Trypanosoma cruzi TCDM_02041 WD repeat-containing protein 19 [V5BXK2]

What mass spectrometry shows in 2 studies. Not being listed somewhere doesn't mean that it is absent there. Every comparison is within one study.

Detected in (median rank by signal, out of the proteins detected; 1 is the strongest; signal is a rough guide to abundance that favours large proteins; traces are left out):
• cultured cells (Trypanosoma cruzi with Rattus norvegicus)	#1100 of 3100 (1 study)
• cultured cells	#1600 of 3400 (2 studies, 1300 to 1800)

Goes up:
• Trypanosoma cruzi Sylvio X10 metacyclic trypomastigotes purified from culture vs Trypanosoma cruzi Sylvio X10 epimastigotes from axenic culture | metacyclic trypomastigotes vs epimastigotes | 2.6-fold (n=4)
• Trypanosoma cruzi Sylvio X10 amastigotes purified from infected H9-C2 cardiomyocyte cultures vs Trypanosoma cruzi Sylvio X10 epimastigotes from axenic culture | amastigotes vs epimastigotes | 2.3-fold (n=4)
• Trypanosoma cruzi Sylvio X10 cell culture-derived trypomastigotes from infected H9-C2 cardiomyocyte cultures vs Trypanosoma cruzi Sylvio X10 epimastigotes from axenic culture | cell-derived trypomastigotes vs epimastigotes | 1.9-fold (n=4)